**Soluble proteome of E. coli ΔmetC expressing the de novo protein Resc4 versus natural metC (1 to 198 of 594)**

E. coli lacking metC cannot make cystathionine beta-lyase, a step in methionine biosynthesis. Here the deletion strain carries either a designed de novo protein, Resc4, thought to substitute for the missing enzyme, or the natural metC gene. Both were grown in minimal medium to stationary phase, and their soluble fractions were compared.

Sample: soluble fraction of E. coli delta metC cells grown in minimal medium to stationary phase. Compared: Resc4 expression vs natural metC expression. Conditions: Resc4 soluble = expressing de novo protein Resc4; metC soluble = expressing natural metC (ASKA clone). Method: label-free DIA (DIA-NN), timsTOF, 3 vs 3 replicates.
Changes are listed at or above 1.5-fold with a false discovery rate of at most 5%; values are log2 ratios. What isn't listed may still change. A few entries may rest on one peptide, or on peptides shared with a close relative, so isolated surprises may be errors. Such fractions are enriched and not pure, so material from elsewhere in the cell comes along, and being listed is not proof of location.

Of 2008 proteins tested, 270 were higher and 324 lower in “Resc4 soluble” than in “metC soluble”.

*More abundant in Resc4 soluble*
- dadX (Alanine racemase, catabolic) [P29012]: +4.1, 3/3 agree, q=0.0007
- metB (Cystathionine gamma-synthase) [P00935]: +4.1, 3/3 agree, q=3e-05
- pspB (Phage shock protein B) [P0AFM9]: +3.2, 3/3 agree, q=0.003
- ybdL (Methionine aminotransferase) [P77806]: +3.2, 3/3 agree, q=6e-06
- metL (Bifunctional aspartokinase/homoserine dehydrogenase 2) [P00562]: +3.2, 3/3 agree, q=9e-06
- pspA (Phage shock protein A) [P0AFM6]: +3.1, 3/3 agree, q=0.0005
- metAS (Homoserine O-succinyltransferase) [P07623]: +2.9, 3/3 agree, q=6e-06
- mmuM (Homocysteine S-methyltransferase) [Q47690]: +2.6, 3/3 agree, q=2e-05
- cfa (Cyclopropane-fatty-acyl-phospholipid synthase) [P0A9H7]: +2.4, 3/3 agree, q=0.001
- hcxA (Hydroxycarboxylate dehydrogenase A) [P45579]: +2.4, 3/3 agree, q=0.0005
- dadA (D-amino acid dehydrogenase) [P0A6J5]: +2.3, 3/3 agree, q=0.0005
- moaE (Molybdopterin synthase catalytic subunit) [P30749]: +2.1, 3/3 agree, q=0.0002
- ahr (Aldehyde reductase Ahr) [P27250]: +2.0, 3/3 agree, q=0.008
- mgtA (Magnesium-transporting ATPase, P-type 1) [P0ABB8]: +2.0, 3/3 agree, q=0.001
- moaB (Molybdenum cofactor biosynthesis protein B) [P0AEZ9]: +1.9, 3/3 agree, q=0.0002
- plsX (Phosphate acyltransferase) [P27247]: +1.9, 3/3 agree, q=0.002
- dksA (RNA polymerase-binding transcription factor DksA) [P0ABS1]: +1.9, 3/3 agree, q=0.002
- thiF (Sulfur carrier protein ThiS adenylyltransferase) [P30138]: +1.9, 3/3 agree, q=0.001
- osmC (Peroxiredoxin OsmC) [P0C0L2]: +1.9, 3/3 agree, q=0.001
- puuD (Gamma-glutamyl-gamma-aminobutyrate hydrolase PuuD) [P76038]: +1.9, 3/3 agree, q=0.02
- bioD1 (ATP-dependent dethiobiotin synthetase BioD 1) [P13000]: +1.9, 3/3 agree, q=0.0005
- metF (5,10-methylenetetrahydrofolate reductase) [P0AEZ1]: +1.9, 3/3 agree, q=5e-05
- elaB (Protein ElaB) [P0AEH5]: +1.8, 3/3 agree, q=0.001
- metJ (Met repressor) [P0A8U6]: +1.8, 3/3 agree, q=6e-05
- yciZ (UPF0509 protein YciZ) [A5A614]: +1.7, 3/3 agree, q=0.001
- dusB (tRNA-dihydrouridine synthase B) [P0ABT5]: +1.6, 3/3 agree, q=0.0008
- cpxP (Periplasmic protein CpxP) [P0AE85]: +1.6, 3/3 agree, q=0.001
- hisC (Histidinol-phosphate aminotransferase) [P06986]: +1.6, 3/3 agree, q=0.001
- ynfD (Uncharacterized protein YnfD) [P76172]: +1.6, 3/3 agree, q=0.01
- metR (HTH-type transcriptional regulator MetR) [P0A9F9]: +1.6, 3/3 agree, q=0.001
- mnaT (L-amino acid N-acyltransferase MnaT) [P76112]: +1.6, 3/3 agree, q=0.0003
- hisF (Imidazole glycerol phosphate synthase subunit HisF) [P60664]: +1.5, 3/3 agree, q=0.0003
- gcvH (Glycine cleavage system H protein) [P0A6T9]: +1.5, 3/3 agree, q=0.003
- metN (Methionine import ATP-binding protein MetN) [P30750]: +1.5, 3/3 agree, q=6e-05
- moaC (Cyclic pyranopterin monophosphate synthase) [P0A738]: +1.5, 3/3 agree, q=0.0003
- tdh (L-threonine 3-dehydrogenase) [P07913]: +1.5, 3/3 agree, q=0.001
- gcvP (Glycine dehydrogenase (decarboxylating)) [P33195]: +1.5, 3/3 agree, q=0.003
- nhaR (Transcriptional activator protein NhaR) [P0A9G2]: +1.5, 3/3 agree, q=0.005
- yrdD (Uncharacterized protein YrdD) [P45771]: +1.4, 3/3 agree, q=0.01
- bioA (Adenosylmethionine-8-amino-7-oxononanoate aminotransferase) [P12995]: +1.4, 3/3 agree, q=0.0007
- thiC (Phosphomethylpyrimidine synthase) [P30136]: +1.4, 3/3 agree, q=0.001
- raiA (Ribosome-associated inhibitor A) [P0AD49]: +1.4, 3/3 agree, q=0.02
- artP (Arginine transport ATP-binding protein ArtP) [P0AAF6]: +1.4, 3/3 agree, q=0.001
- metK (S-adenosylmethionine synthase) [P0A817]: +1.4, 3/3 agree, q=0.0003
- yaeP (UPF0253 protein YaeP) [P0A8K5]: +1.4, 3/3 agree, q=0.0002
- eco (Ecotin) [P23827]: +1.4, 3/3 agree, q=0.0004
- yigI (Medium/long-chain acyl-CoA thioesterase YigI) [P0ADP2]: +1.4, 3/3 agree, q=0.005
- puuE (4-aminobutyrate aminotransferase PuuE) [P50457]: +1.4, 3/3 agree, q=0.008
- thiE (Thiamine-phosphate synthase) [P30137]: +1.4, 3/3 agree, q=0.009
- tgt (Queuine tRNA-ribosyltransferase) [P0A847]: +1.4, 3/3 agree, q=0.0003
- yjbR (Uncharacterized protein YjbR) [P0AF50]: +1.4, 3/3 agree, q=0.001
- rpmJ (Large ribosomal subunit protein bL36A) [P0A7Q6]: +1.4, 3/3 agree, q=0.003
- iscR (HTH-type transcriptional regulator IscR) [P0AGK8]: +1.4, 3/3 agree, q=0.03
- yecD (Isochorismatase family protein YecD) [P0ADI7]: +1.4, 3/3 agree, q=0.0004
- yahK (Aldehyde reductase YahK) [P75691]: +1.3, 3/3 agree, q=0.01
- lipA (Lipoyl synthase) [P60716]: +1.3, 3/3 agree, q=0.002
- ydgJ (Uncharacterized oxidoreductase YdgJ) [P77376]: +1.3, 3/3 agree, q=0.001
- ddlA (D-alanine--D-alanine ligase A) [P0A6J8]: +1.3, 3/3 agree, q=0.0007
- pheA (Bifunctional chorismate mutase/prephenate dehydratase) [P0A9J8]: +1.3, 3/3 agree, q=0.0007
- moaD (Molybdopterin synthase sulfur carrier subunit) [P30748]: +1.3, 3/3 agree, q=0.003

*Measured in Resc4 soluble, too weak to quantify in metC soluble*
- metC_Res_4 [DENOVO]: 3/3 replicates
- ypfG (Uncharacterized protein YpfG) [P76559]: 3/3 replicates
- yibT (Uncharacterized protein YibT) [Q2M7R5]: 3/3 replicates
- chbF (6-phospho-beta-glucosidase) [P17411]: 3/3 replicates
- mmuP (Probable S-methylmethionine permease) [Q47689]: 3/3 replicates
- puuC (NADP/NAD-dependent aldehyde dehydrogenase PuuC) [P23883]: 3/3 replicates
- ydeJ (Protein YdeJ) [P31131]: 3/3 replicates
- btsT (Pyruvate/proton symporter BtsT) [P39396]: 3/3 replicates
- hycH (Formate hydrogenlyase maturation protein HycH) [P0AEV7]: 3/3 replicates
- eutM (Bacterial microcompartment shell protein EutM) [P0ABF4]: 3/3 replicates
- ilvG (Putative acetolactate synthase isozyme 2 large subunit) [P0DP89]: 3/3 replicates
- yhhQ (Queuosine precursor transporter) [P37619]: 3/3 replicates
- ydeI (Uncharacterized protein YdeI) [P31130]: 3/3 replicates
- mlc (DNA-binding transcriptional repressor Mlc) [P50456]: 3/3 replicates
- polB (DNA polymerase II) [P21189]: 3/3 replicates
- agaB (N-acetylgalactosamine-specific phosphotransferase enzyme IIB component 1) [P42909]: 3/3 replicates
- pspD (Phage shock protein D) [P0AFV8]: 3/3 replicates
- moaA (GTP 3',8-cyclase) [P30745]: 3/3 replicates
- recN (DNA repair protein RecN) [P05824]: 3/3 replicates
- ais (Lipopolysaccharide core heptose(II)-phosphate phosphatase) [P45565]: 3/3 replicates
- ugd (UDP-glucose 6-dehydrogenase) [P76373]: 3/3 replicates
- yciF (Protein YciF) [P21362]: 3/3 replicates
- oxc (Oxalyl-CoA decarboxylase) [P0AFI0]: 3/3 replicates
- yjiE (HTH-type transcriptional regulator YjiE) [P39376]: 3/3 replicates
- waaP (Lipopolysaccharide core heptose(I) kinase WaaP) [P25741]: 3/3 replicates
- hyi (Hydroxypyruvate isomerase) [P30147]: 3/3 replicates
- gcl (Glyoxylate carboligase) [P0AEP7]: 3/3 replicates
- phnP (Phosphoribosyl 1,2-cyclic phosphate phosphodiesterase) [P16692]: 3/3 replicates
- dinJ (Antitoxin DinJ) [Q47150]: 3/3 replicates
- kefC (Glutathione-regulated potassium-efflux system protein KefC) [P03819]: 3/3 replicates

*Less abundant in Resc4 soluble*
- fiu (Catecholate siderophore receptor Fiu) [P75780]: -3.6, 2/2 agree, q=0.006
- cspB (Cold shock-like protein CspB) [P36995]: -3.5, 3/3 agree, q=0.002
- ydfZ (Putative selenoprotein YdfZ) [P64463]: -3.1, 3/3 agree, q=0.04
- feoB (Fe(2+) transporter FeoB) [P33650]: -3.1, 3/3 agree, q=0.0003
- uraA (Uracil permease) [P0AGM7]: -3.1, 3/3 agree, q=9e-05
- aroP (Aromatic amino acid transport protein AroP) [P15993]: -3.0, 3/3 agree, q=0.0008
- sstT (Serine/threonine transporter SstT) [P0AGE4]: -2.8, 3/3 agree, q=0.0004
- ykgO (Large ribosomal subunit protein bL36B) [Q2EEQ2]: -2.6, 3/3 agree, q=0.007
- tsx (Nucleoside-specific channel-forming protein Tsx) [P0A927]: -2.3, 3/3 agree, q=0.0004
- fis (DNA-binding protein Fis) [P0A6R3]: -2.3, 3/3 agree, q=0.0005
- entC (Isochorismate synthase EntC) [P0AEJ2]: -2.3, 3/3 agree, q=0.003
- uxaC (Uronate isomerase) [P0A8G3]: -2.3, 3/3 agree, q=0.001
- ynjE (Thiosulfate sulfurtransferase YnjE) [P78067]: -2.3, 3/3 agree, q=0.004
- gatB (PTS system galactitol-specific EIIB component) [P37188]: -2.2, 3/3 agree, q=0.001
- yagU (Inner membrane protein YagU) [P0AAA1]: -2.2, 3/3 agree, q=0.001
- ilvC (Ketol-acid reductoisomerase (NADP(+))) [P05793]: -2.2, 3/3 agree, q=2e-05
- tyrA (T-protein) [P07023]: -2.1, 3/3 agree, q=0.005
- grcA (Autonomous glycyl radical cofactor) [P68066]: -2.1, 3/3 agree, q=0.02
- livG (High-affinity branched-chain amino acid transport ATP-binding protein LivG) [P0A9S7]: -2.0, 3/3 agree, q=0.003
- yfdI (Uncharacterized protein YfdI) [P76507]: -2.0, 3/3 agree, q=0.002
- ykgM (Large ribosomal subunit protein bL31B) [P0A7N1]: -1.9, 3/3 agree, q=0.006
- ibpB (Small heat shock protein IbpB) [P0C058]: -1.9, 2/2 agree, q=0.04
- livJ (Leu/Ile/Val-binding protein) [P0AD96]: -1.9, 3/3 agree, q=2e-05
- nadA (Quinolinate synthase) [P11458]: -1.9, 3/3 agree, q=0.0003
- codA (Cytosine deaminase) [P25524]: -1.9, 3/3 agree, q=0.0003
- pntA (NAD(P) transhydrogenase subunit alpha) [P07001]: -1.9, 3/3 agree, q=0.0001
- stpA (DNA-binding protein StpA) [P0ACG1]: -1.9, 3/3 agree, q=0.0002
- rimO (Ribosomal protein uS12 methylthiotransferase RimO) [P0AEI4]: -1.8, 3/3 agree, q=0.0007
- manZ (PTS system mannose-specific EIID component) [P69805]: -1.8, 3/3 agree, q=0.0003
- aroL (Shikimate kinase 2) [P0A6E1]: -1.8, 3/3 agree, q=0.0002
- livK (Leucine-specific-binding protein) [P04816]: -1.8, 3/3 agree, q=0.0003
- cspE (Cold shock-like protein CspE) [P0A972]: -1.7, 3/3 agree, q=0.004
- ibpA (Small heat shock protein IbpA) [P0C054]: -1.7, 3/3 agree, q=0.007
- ybhG (UPF0194 membrane protein YbhG) [P75777]: -1.7, 2/2 agree, q=0.003
- cirA (Colicin I receptor) [P17315]: -1.7, 3/3 agree, q=0.01
- gatZ (D-tagatose-1,6-bisphosphate aldolase subunit GatZ) [P0C8J8]: -1.7, 3/3 agree, q=0.01
- atpB (ATP synthase subunit a) [P0AB98]: -1.7, 3/3 agree, q=0.001
- gatA (PTS system galactitol-specific EIIA component) [P69828]: -1.7, 3/3 agree, q=0.001
- eptC (Phosphoethanolamine transferase EptC) [P0CB39]: -1.7, 3/3 agree, q=0.001
- yedD (Uncharacterized lipoprotein YedD) [P31063]: -1.7, 3/3 agree, q=0.001
- tmaR (Pole-localizer protein TmaR) [P0A8M6]: -1.7, 3/3 agree, q=0.0004
- yejG (Uncharacterized protein YejG) [P0AD21]: -1.6, 3/3 agree, q=0.04
- pntB (NAD(P) transhydrogenase subunit beta) [P0AB67]: -1.6, 3/3 agree, q=0.0008
- fepA (Ferrienterobactin receptor) [P05825]: -1.6, 3/3 agree, q=0.007
- ubiE (Ubiquinone/menaquinone biosynthesis C-methyltransferase UbiE) [P0A887]: -1.6, 3/3 agree, q=0.0008
- nrdE (Ribonucleoside-diphosphate reductase 2 subunit alpha) [P39452]: -1.6, 3/3 agree, q=0.01
- cheY (Chemotaxis protein CheY) [P0AE67]: -1.6, 3/3 agree, q=0.02
- ttcA (tRNA-cytidine(32) 2-sulfurtransferase) [P76055]: -1.5, 3/3 agree, q=0.0004
- ptsG (PTS system glucose-specific EIICB component) [P69786]: -1.5, 3/3 agree, q=0.0005
- ubiI (2-octaprenylphenol hydroxylase) [P25535]: -1.5, 3/3 agree, q=0.0007
- pptA (Tautomerase PptA) [P31992]: -1.5, 3/3 agree, q=0.01
- edd (Phosphogluconate dehydratase) [P0ADF6]: -1.5, 3/3 agree, q=0.0007
- osmE (Osmotically-inducible putative lipoprotein OsmE) [P0ADB1]: -1.5, 3/3 agree, q=0.0007
- fecB (Fe(3+) dicitrate-binding periplasmic protein FecB) [P15028]: -1.5, 3/3 agree, q=0.03
- yfcZ (UPF0381 protein YfcZ) [P0AD33]: -1.4, 3/3 agree, q=0.001
- ubiH (2-octaprenyl-6-methoxyphenol hydroxylase) [P25534]: -1.4, 3/3 agree, q=0.001
- msrP (Protein-methionine-sulfoxide reductase catalytic subunit MsrP) [P76342]: -1.4, 3/3 agree, q=0.02
- mqo (Malate:quinone oxidoreductase) [P33940]: -1.4, 3/3 agree, q=0.01
- cspG (Cold shock-like protein CspG) [P0A978]: -1.4, 3/3 agree, q=0.03
- ybaY (Uncharacterized lipoprotein YbaY) [P77717]: -1.4, 2/2 agree, q=0.007

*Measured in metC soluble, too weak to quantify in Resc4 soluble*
- metC (Cystathionine beta-lyase MetC) [P06721]: 3/3 replicates
- fliC (Flagellin) [P04949]: 3/3 replicates
- emtA (Endo-type membrane-bound lytic murein transglycosylase A) [P0C960]: 3/3 replicates
- emrA (Multidrug export protein EmrA) [P27303]: 3/3 replicates
- ynfE (Putative dimethyl sulfoxide reductase chain YnfE) [P77374]: 3/3 replicates
- ycgR (Flagellar brake protein YcgR) [P76010]: 3/3 replicates
- nirD (Nitrite reductase (NADH) small subunit) [P0A9I8]: 3/3 replicates
- mreC (Cell shape-determining protein MreC) [P16926]: 3/3 replicates
- bioD2 (ATP-dependent dethiobiotin synthetase BioD 2) [P0A6E9]: 3/3 replicates
- ade (Adenine deaminase) [P31441]: 3/3 replicates
- ftsN (Cell division protein FtsN) [P29131]: 3/3 replicates
- bisC (Biotin sulfoxide reductase) [P20099]: 3/3 replicates
- ybjL (Putative transport protein YbjL) [P60869]: 3/3 replicates
- srlB (PTS system glucitol/sorbitol-specific EIIA component) [P05706]: 3/3 replicates
- tonB (Protein TonB) [P02929]: 3/3 replicates
- yccS (Inner membrane protein YccS) [P75870]: 3/3 replicates
- yjeJ (Uncharacterized protein YjeJ) [P39279]: 3/3 replicates
- feoC (Probable [Fe-S]-dependent transcriptional repressor FeoC) [P64638]: 3/3 replicates
- fruA (PTS system fructose-specific EIIB'BC component) [P20966]: 3/3 replicates
- rnk (Regulator of nucleoside diphosphate kinase) [P0AFW4]: 3/3 replicates
- ynfF (Probable dimethyl sulfoxide reductase chain YnfF) [P77783]: 3/3 replicates
- mrdA (Peptidoglycan D,D-transpeptidase MrdA) [P0AD65]: 3/3 replicates
- uxaA (Altronate dehydratase) [P42604]: 3/3 replicates
- cheZ (Protein phosphatase CheZ) [P0A9H9]: 3/3 replicates
- yfdH (Prophage bactoprenol glucosyl transferase homolog) [P77293]: 3/3 replicates
- cheW (Chemotaxis protein CheW) [P0A964]: 3/3 replicates
- flgL (Flagellar hook-associated protein 3) [P29744]: 3/3 replicates
- bcsG (Cellulose biosynthesis protein BcsG) [P37659]: 3/3 replicates
- flgM (Negative regulator of flagellin synthesis) [P0AEM4]: 3/3 replicates
- ygiQ (UPF0313 protein YgiQ) [Q46861]: 3/3 replicates
- insC1/insC2/insC3/… (Transposase InsC for insertion element IS2A) [P0CF40]: 3/3 replicates
- fliD (Flagellar hook-associated protein 2) [P24216]: 3/3 replicates
- mlaA (Intermembrane phospholipid transport system lipoprotein MlaA) [P76506]: 3/3 replicates
- ydeP (Protein YdeP) [P77561]: 3/3 replicates
- pyrE (Orotate phosphoribosyltransferase) [P0A7E3]: 3/3 replicates
- ydjY (Uncharacterized protein YdjY) [P76220]: 3/3 replicates
- rseP (Regulator of sigma-E protease RseP) [P0AEH1]: 3/3 replicates
- nlpI (Lipoprotein NlpI) [P0AFB1]: 3/3 replicates
- glpE (Thiosulfate sulfurtransferase GlpE) [P0A6V5]: 3/3 replicates
- ydiE (Uncharacterized protein YdiE) [P0ACX9]: 3/3 replicates
- hypB (Hydrogenase maturation factor HypB) [P0AAN3]: 3/3 replicates
- yehD (Uncharacterized fimbrial-like protein YehD) [P33343]: 3/3 replicates
- proW (Glycine betaine/proline betaine transport system permease protein ProW) [P14176]: 3/3 replicates
- cynR (HTH-type transcriptional regulator CynR) [P27111]: 3/3 replicates
- ynfU (Putative zinc-binding protein YnfU) [P0DSF4]: 3/3 replicates
- galP (Galactose-proton symporter) [P0AEP1]: 3/3 replicates
- ptsO (Phosphocarrier protein NPr) [P0A9N0]: 3/3 replicates
- yecH (Uncharacterized protein YecH) [P46887]: 3/3 replicates

Enzymes of methionine biosynthesis rise in cells relying on Resc4, including MetB, MetL, MetA, MetF and the homocysteine methyltransferase MmuM, together with the Met repressor MetJ. This pattern suggests less methionine is available than with the natural enzyme. Phage shock proteins PspA and PspB also increase, and the two strains express different constructs, so some differences may reflect the constructs rather than the metabolic step alone.